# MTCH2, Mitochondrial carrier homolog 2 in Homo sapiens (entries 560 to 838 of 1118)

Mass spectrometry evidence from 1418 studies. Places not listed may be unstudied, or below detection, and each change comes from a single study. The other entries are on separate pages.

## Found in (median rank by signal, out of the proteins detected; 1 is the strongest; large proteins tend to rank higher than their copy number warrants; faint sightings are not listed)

* A549 cells (Homo sapiens with Severe acute respiratory syndrome coronavirus 2)  #1200 of 4100 (4 studies, 590 to 2300)
* endothelial cells  #1200 of 4300 (1 study)
* conventional CD4+ T cells  #1000 of 3000 (1 study)
* HK-2 cells  #1300 of 4600 (2 studies, 930 to 1600)
* SUIT-2.028 cells  #780 of 1700 (1 study)
* H1975 cells  #1000 of 3000 (1 study)
* GP2d cells  #1500 of 6200 (1 study)
* cholangiocytes  #1600 of 7500 (1 study)
* HPB-ALL cells  #1100 of 3200 (1 study)
* 1411H cells  #870 of 2100 (1 study)
* peripheral blood mononuclear cells  #1500 of 6100 (4 studies, 850 to 2700)
* nasal epithelium ALI culture (Homo sapiens with Severe acute respiratory syndrome coronavirus 2)  #1200 of 4300 (1 study)
* prostate  #1300 of 4700 (2 studies, 910 to 1700)
* NCI-H838 cells  #1100 of 3100 (1 study)
* LX-2 cells  #1600 of 7300 (2 studies, 1200 to 2100)
* amygdala  #790 of 1700 (1 study)
* 143B cells  #1300 of 4500 (1 study)
* cortical neurons  #890 of 2200 (1 study)
* skin-derived mast cells  #1200 of 4100 (1 study)
* pancreatic tumor  #1400 of 5100 (4 studies, 920 to 2200)
* CD3+ T cells  #1100 of 3100 (1 study)
* MOLT-16 cells  #1100 of 3400 (1 study)
* BPH1 cells  #770 of 1600 (1 study)
* KGN cells  #1200 of 4100 (3 studies, 1100 to 1300)
* MUTZ-3 cells  #1300 of 4200 (1 study)
* oral squamous cell carcinoma  #1300 of 4600 (1 study)
* dermis  #970 of 2500 (2 studies, 650 to 1300)
* colon submucosa/wall  #1100 of 3000 (1 study)
* memory T cells  #1400 of 5500 (1 study)
* P12-ICHIKAWA cells  #1100 of 3300 (1 study)
* C-28/I2 cells  #1200 of 3800 (1 study)
* BJ-5ta cells  #1600 of 6400 (1 study)
* A1847 cells  #1300 of 4400 (1 study)
* Expi293F cells  #1100 of 3400 (1 study)
* CCRF-CEM cells  #1200 of 3600 (1 study)
* iPSC-derived retinal pigment epithelium  #1700 of 7600 (1 study)
* ascending colon  #940 of 2300 (1 study)
* metastatic pancreatic ductal adenocarcinoma tumor  #1700 of 7000 (1 study)
* PEER cells  #1200 of 3400 (1 study)
* Huh7 cells (Homo sapiens with SARS coronavirus)  #1600 of 6500 (1 study)
* trigeminal ganglion  #950 of 2300 (1 study)
* placental villi  #1100 of 3200 (1 study)
* astrocytes  #1300 of 4000 (3 studies, 610 to 1400)
* internal thoracic artery endothelial cells  #1100 of 3000 (1 study)
* lung  #1200 of 3400 (9 studies, middle half 840 to 1600)
* Caki-2 cells  #1100 of 3300 (1 study)
* PNT1A cells  #1500 of 5300 (1 study)
* ACHN cells  #1200 of 3400 (1 study)
* A549-hACE2 cells  #1600 of 6700 (1 study)
* articular chondrocytes  #1700 of 7200 (1 study)
* H441 cells  #1800 of 7600 (3 studies, 760 to 1900)
* lung microvascular endothelial cells  #1400 of 4600 (1 study)
* epidermis  #960 of 2300 (3 studies, 670 to 1100)
* ACH-3P cells  #1000 of 2600 (1 study)
* UT-7 cells  #1600 of 5900 (1 study)
* ARPE-19 cells  #1700 of 6600 (2 studies, 1100 to 2200)
* sputum  #960 of 2200 (2 studies, 920 to 1000)
* LOUCY cells  #1200 of 3600 (1 study)
* myoblasts (Homo sapiens with Zika virus)  #1200 of 3300 (1 study)
* oocytes  #900 of 1900 (1 study)
* Panc 10.05 cells  #1500 of 5500 (1 study)
* olfactory mucosa  #1200 of 3300 (1 study)
* A549-hACE2 cells (Homo sapiens with Severe acute respiratory syndrome coronavirus 2)  #1700 of 6700 (1 study)
* NCI-H2030 cells  #1600 of 5600 (2 studies, 840 to 2300)
* MDA-MB-231-LM2 cells  #1600 of 5600 (1 study)
* CFPAC-1 cells  #970 of 2200 (2 studies, 640 to 1300)
* prostate tumor orthograft (Homo sapiens with Mus musculus)  #1100 of 3000 (1 study)
* appendix  #940 of 2000 (1 study)
* AML blasts  #1600 of 5800 (2 studies, 880 to 2300)
* meningioma  #840 of 1600 (2 studies, 670 to 1000)
* amnion  #960 of 2100 (1 study)
* MRC-5 cells  #1400 of 4700 (2 studies, 1200 to 1700)
* HSC-6 cells  #1200 of 3200 (1 study)
* HFFF2 cells (Homo sapiens with Human betaherpesvirus 5)  #1800 of 6800 (1 study)
* lung alveoli  #880 of 1700 (1 study)
* Huh7 cells (Homo sapiens with Severe acute respiratory syndrome coronavirus 2)  #1600 of 5900 (2 studies, 740 to 2600)
* carotid atherosclerotic plaque  #1400 of 4400 (1 study)
* GSC456 glioblastoma stem cells  #1800 of 7000 (1 study)
* myoblasts  #1200 of 3400 (1 study)
* thrombus  #910 of 1800 (2 studies, 640 to 1200)
* lens  #680 of 980 (1 study)
* small airway  #1100 of 2600 (1 study)
* CD34+ hematopoietic stem/progenitor cells  #1800 of 7000 (1 study)
* HCC827 cells  #1500 of 4500 (2 studies, 610 to 2300)
* imBMEP-A cells  #1300 of 3500 (1 study)
* adipose-derived stem cells  #1200 of 3100 (1 study)
* SUP-T1 cells  #1100 of 2700 (2 studies, 1100 to 1200)
* MD55A3 cells  #1900 of 7700 (1 study)
* hTERT RPE-1 cells  #1900 of 7100 (3 studies, 1800 to 2700)
* Caki-1 cells  #1000 of 2200 (3 studies, 590 to 1500)
* HSB-2 cells  #1300 of 3300 (1 study)
* MRC-5 cells (Homo sapiens with Simian adenovirus Y25 with Severe acute respiratory syndrome coronavirus 2)  #1700 of 5900 (1 study)
* pancreatic stroma  #990 of 2000 (1 study)
* skin  #1300 of 3400 (10 studies, middle half 1100 to 1700)
* RPTEC/TERT1 cells  #1300 of 3300 (2 studies, 1100 to 1500)
* H226 cells  #1300 of 3100 (1 study)
* skull  #1500 of 4200 (2 studies, 860 to 2100)
* HFF-1 cells (Homo sapiens with Monkeypox virus)  #1200 of 3000 (1 study)
* coronary artery smooth muscle cells  #1400 of 3600 (2 studies, 1100 to 1600)
* U937 cells  #1700 of 5400 (6 studies, 870 to 2600)
* KMS-34 cells  #1500 of 4700 (1 study)
* decidua  #990 of 1900 (1 study)
* bone marrow mesenchymal progenitor cells  #1300 of 3500 (1 study)
* Burkitt lymphoma tumor  #1600 of 4900 (1 study)
* blood platelets  #1000 of 1900 (3 studies, 900 to 1700)
* epithelium overlying fibroblastic foci  #1200 of 2500 (1 study)
* intermediate monocytes  #1500 of 4100 (1 study)
* intervertebral disc (Homo sapiens with Mycobacterium tuberculosis)  #860 of 1400 (1 study)
* dermal microvascular endothelial cells  #1900 of 6700 (2 studies, 1100 to 2700)
* A549 cells (Homo sapiens with Simian adenovirus Y25 with Severe acute respiratory syndrome coronavirus 2)  #1800 of 6400 (1 study)
* platelets  #1400 of 3500 (5 studies, 760 to 1500)
* honeycomb cyst airway  #1400 of 3500 (1 study)
* adrenal medulla  #1100 of 2400 (1 study)
* intestine  #1100 of 2400 (2 studies, 870 to 1400)
* EBC-1 cells  #1600 of 5000 (2 studies, 1600 to 1700)
* foreskin fibroblasts  #1300 of 3000 (3 studies, 410 to 4000)
* umbilical cord blood  #1100 of 2200 (1 study)
* circulating osteoprogenitor cells  #1300 of 2900 (1 study)
* dermal lymphatic endothelial cells  #1600 of 4600 (1 study)
* SET-2 cells  #1800 of 5900 (1 study)
* ALL-SIL cells  #1400 of 3300 (1 study)
* neutrophils  #1300 of 3100 (4 studies, 920 to 2200)
* pancreatic tumor stroma  #1000 of 1900 (1 study)
* monocyte-derived mature dendritic cells (Homo sapiens with Human alphaherpesvirus 2)  #1500 of 3900 (1 study)
* SiHa cells (Homo sapiens with Human papillomavirus type 16)  #1500 of 3900 (1 study)
* LN-18 cells  #1100 of 2300 (1 study)
* fibroblasts (Homo sapiens with Human betaherpesvirus 5)  #2000 of 6900 (1 study)
* colon cancer cells  #1900 of 6100 (1 study)
* RERF-LC-KJ cells  #1400 of 3300 (1 study)
* blood neutrophils  #1500 of 3800 (9 studies, middle half 1200 to 1700)
* PC-3 and PC-3M cells  #1300 of 2600 (1 study)
* bone marrow reticulocytes  #1000 of 1700 (1 study)
* differentiated SH-SY5Y cells  #890 of 1300 (1 study)
* HFFF2 cells  #2000 of 6700 (1 study)
* mammary xenograft tumor (Homo sapiens with Mus musculus)  #2200 of 8100 (1 study)
* vertebra  #1900 of 5700 (1 study)
* mature monocyte-derived dendritic cells (Homo sapiens with human herpesvirus 2)  #1500 of 3800 (1 study)
* testis  #1600 of 3900 (2 studies, 520 to 2600)
* RD cells (Homo sapiens with Enterovirus A71)  #1300 of 2600 (1 study)
* SNU-C5 cells (Homo sapiens with Escherichia coli)  #2400 of 9100 (1 study)
* OMM2.3 cells  #1400 of 3300 (1 study)
* mature monocyte-derived dendritic cells (Homo sapiens with human herpesvirus 1)  #1500 of 3800 (1 study)
* mesenchymal stem cells  #1800 of 5100 (4 studies, 370 to 2700)
* HMy2.C1R cells  #2200 of 7700 (1 study)
* KARPAS-45 cells  #1500 of 3400 (1 study)
* cancer-associated fibroblasts  #2100 of 6700 (2 studies, 820 to 3300)
* monocyte-derived mature dendritic cells (Homo sapiens with Human alphaherpesvirus 1)  #1600 of 3900 (1 study)
* breast cell lines  #1200 of 2300 (1 study)
* iPSC-derived neural cells  #2300 of 8300 (1 study)
* BT-549 cells  #2100 of 7000 (3 studies, 290 to 2100)
* trophoblast stem cells  #1800 of 5200 (2 studies, 960 to 2700)
* B-ALL cells  #1100 of 1800 (1 study)
* mature scar  #970 of 1400 (1 study)
* iPSC-derived neural stem cells (Homo sapiens with Dengue virus)  #1000 of 1500 (1 study)
* MO3.13 cells  #1100 of 1700 (3 studies, 980 to 1200)
* NCI-H1568 cells  #2200 of 7200 (1 study)
* fibroblasts (Homo sapiens with human cytomegalovirus)  #2200 of 6600 (1 study)
* OKF6/TERT1 cells  #1700 of 4100 (1 study)
* bone marrow stromal stem cells  #1700 of 3700 (1 study)
* epithelial cells  #1500 of 2900 (1 study)
* aortic smooth muscle cells  #2000 of 5300 (1 study)
* femoral artery  #1700 of 3600 (1 study)
* SCaBER cells  #2000 of 5400 (1 study)
* HMEC-1 cells  #1600 of 3300 (1 study)
* dorsolateral prefrontal cortex  #1500 of 2800 (1 study)
* SW1990 cells  #2400 of 7000 (1 study)
* U1 cells (Homo sapiens with Human immunodeficiency virus 1)  #2300 of 6400 (1 study)
* bone marrow leukemic blasts  #1300 of 2200 (1 study)
* SNU-C5 cells  #2500 of 8000 (1 study)
* HFFF-TERT fibroblasts (Homo sapiens with Human betaherpesvirus 5)  #2400 of 7000 (2 studies, 2300 to 2500)
* monocyte-derived mature dendritic cells  #1800 of 3900 (1 study)
* monocytes  #1600 of 3000 (3 studies, 420 to 1800)
* mature monocyte-derived dendritic cells  #1800 of 3800 (1 study)
* ovarian clear cell carcinoma cells  #2300 of 6100 (1 study)
* BJ fibroblasts  #1500 of 2500 (1 study)
* stratum corneum  #1700 of 3500 (1 study)
* tumor  #2300 of 6200 (1 study)
* HEK293 Flp-In cells  #2700 of 8400 (1 study)
* KBM-7 cells  #2500 of 7500 (1 study)
* THP-1 macrophages (Homo sapiens with Vaccinia virus)  #2500 of 7200 (1 study)
* cancer cell lines  #2500 of 6900 (2 studies, 1800 to 3100)
* medulla oblongata  #1600 of 2900 (1 study)
* HEL cells  #2200 of 5500 (1 study)
* tumor-associated macrophages  #2000 of 4700 (2 studies, 970 to 3100)
* NLF cells  #1800 of 3600 (1 study)
* SCC13 cells  #2000 of 4400 (1 study)
* low-density neutrophils  #1700 of 3200 (1 study)
* fibroblastic foci  #1600 of 2700 (1 study)
* SeAx cells  #1800 of 3500 (1 study)
* LPS141 cells  #2500 of 6600 (1 study)
* ventricular zone  #1600 of 2600 (1 study)
* NCH82 cells  #1600 of 2600 (1 study)
* cultured breast cell line  #2600 of 6900 (1 study)
* NALM-6 cells  #2900 of 8100 (1 study)
* anus  #1600 of 2600 (1 study)
* HPAC cells  #2100 of 4300 (2 studies, 1200 to 3000)
* NCI-H929 cells  #3000 of 8500 (1 study)
* stem cell-derived cerebral organoids  #2400 of 5600 (1 study)
* tonsil  #1900 of 3600 (2 studies, 1500 to 2400)
* MEL202 R625G-DEG cells  #2900 of 7900 (1 study)
* T2 cells  #2200 of 4700 (1 study)
* MOLT-4 cells  #2400 of 5600 (2 studies, 1700 to 3200)
* HGEK-16 gingival keratinocytes  #1800 of 3100 (1 study)
* glioblastoma tumor  #1800 of 3100 (1 study)
* sensorimotor cortex  #1900 of 3200 (1 study)
* osteosarcoma cells  #2800 of 7100 (1 study)
* WM-266-4 cells  #1700 of 2500 (1 study)
* iPSC-derived cardiomyocyte differentiation culture  #2200 of 4400 (1 study)
* esophageal epithelium  #1700 of 2500 (1 study)
* mesangial cells  #2800 of 6800 (1 study)
* naive pluripotent stem cells  #2200 of 4300 (1 study)
* RC-K8 cells  #3000 of 7800 (1 study)
* osteoblasts  #2900 of 7100 (1 study)
* hematopoietic stem cells  #2000 of 3500 (1 study)
* TIG-3 cells  #2800 of 6700 (1 study)
* aortic valve  #2100 of 3800 (1 study)
* HGEK-16 gingival keratinocytes (Homo sapiens with Aggregatibacter aphrophilus)  #2000 of 3300 (1 study)
* blood  #2000 of 3400 (1 study)
* HGEK-16 gingival keratinocytes (Homo sapiens with Aggregatibacter aphrophilus with Aggregatibacter actinomycetemcomitans)  #2000 of 3300 (1 study)
* middle temporal gyrus  #2000 of 3200 (1 study)
* MFM223 and MDA-MB-231 cells  #2900 of 6900 (1 study)
* renal proximal tubular epithelial cells (Homo sapiens with BK polyomavirus)  #3100 of 7500 (1 study)
* JJN-3 cells  #3300 of 8400 (1 study)
* renal proximal tubular epithelial cells  #3100 of 7500 (1 study)
* epidermis of skin equivalent  #2200 of 3700 (1 study)
* choroid plexus organoids  #2900 of 6300 (1 study)
* OVCAR-8 cells  #2900 of 6000 (3 studies, 650 to 4200)
* HFFF-TERT fibroblasts  #3100 of 6900 (2 studies, 3000 to 3200)
* HFFF-TERT fibroblasts (Homo sapiens with human cytomegalovirus)  #3200 of 7300 (1 study)
* TEX cells  #3100 of 6800 (1 study)
* endometrium  #2400 of 4000 (1 study)
* cervical squamous cell carcinoma cells  #3000 of 6300 (1 study)
* HFFF-TERT fibroblasts (Homo sapiens with Vaccinia virus)  #3200 of 6900 (2 studies, 3100 to 3300)
* OCI-Ly1 cells  #3400 of 7900 (1 study)
* 1BR3-hTERT cells  #3300 of 7400 (1 study)
* CHME3 cells  #2400 of 3800 (1 study)
* SEM cells  #3600 of 8100 (1 study)
* fibroblasts (Homo sapiens with Murine respirovirus)  #3400 of 7300 (1 study)
* giant cell tumor of bone cells  #3400 of 7000 (1 study)
* HK-2 cells (Homo sapiens with Severe acute respiratory syndrome coronavirus 2)  #2700 of 4300 (1 study)
* HaCaT cells (Homo sapiens with Human alphaherpesvirus 1)  #3100 of 5800 (1 study)
* urothelial cells  #3600 of 7500 (1 study)
* HLE-B3 cells  #2800 of 4600 (1 study)
* urothelial cells (Homo sapiens with BK polyomavirus)  #3700 of 7500 (1 study)
* SaOS-2 cells  #3500 of 7000 (1 study)
* luminal progenitor cells  #3400 of 5800 (1 study)
* iPSC-derived neuronal cells  #3900 of 7600 (1 study)
* AC16 cells (Homo sapiens with Severe acute respiratory syndrome coronavirus 2)  #3000 of 4400 (1 study)
* embryoid bodies  #3900 of 7200 (1 study)
* H9 embryonic stem cells  #3100 of 4600 (1 study)
* LM2 cells  #4000 of 7400 (1 study)
* Flp-In 293 cells  #5100 of 7700 (1 study)

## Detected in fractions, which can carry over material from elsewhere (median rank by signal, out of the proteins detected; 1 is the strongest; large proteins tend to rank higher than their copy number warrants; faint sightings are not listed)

* NCI-H358 tumoroids, extracellular matrix extract  #41 of 2500 (1 study)
* K562 cells, SMA-resistant membranes  #25 of 710 (1 study)
* Jurkat cells, SMA-resistant membranes  #52 of 1500 (1 study)
* HAP1 cells, mitochondria  #72 of 2700 (1 study)
* SK-N-AS cells, plasma membrane  #100 of 4400 (1 study)
* glioblastoma cells, mitochondria-associated membranes  #130 of 7500 (1 study)
* U2OS cells, mitochondrial membranes  #93 of 3600 (1 study)
* U2OS cells, mitochondria-enriched membranes  #97 of 3900 (1 study)
* angular gyrus, Sarkosyl-soluble fraction  #100 of 4000 (1 study)
* pancreatic cancer cell lines, nucleus  #89 of 2800 (1 study)
* HL-60 cells, SMA-resistant membranes  #70 of 1400 (1 study)
* angular gyrus, sarkosyl-insoluble fraction  #170 of 7500 (1 study)
* HEK293T cells, mitochondria  #100 of 2800 (3 studies, 55 to 160)
* IMR-5 cells, plasma membrane  #130 of 4500 (1 study)
* induced pluripotent stem cells, mitochondria-enriched membranes  #120 of 3300 (1 study)
* myeloma plasma cells, cell surface  #98 of 2000 (1 study)
* lung adenocarcinoma cell lines, membranes  #110 of 2200 (1 study)
* liver, microsomes  #140 of 3800 (1 study)
* Caco-2 cells, membranes  #120 of 2600 (1 study)
* K562 cells, mitochondria  #140 of 3100 (1 study)
* KG-1a cells, SMA-resistant membranes  #130 of 2700 (1 study)
* SK-N-BE(2)-C cells, plasma membrane  #170 of 4900 (1 study)
* fibroblasts, mitochondria-enriched membranes  #140 of 3100 (1 study)
* fetal cortex cerebroids, insoluble extracellular matrix fraction  #140 of 2500 (1 study)
* IMR-90 cells, soluble fraction  #240 of 7100 (1 study)
* liver, low-speed pellet  #170 of 3600 (1 study)
* umbilical vein endothelial cells, mitochondria  #160 of 2900 (1 study)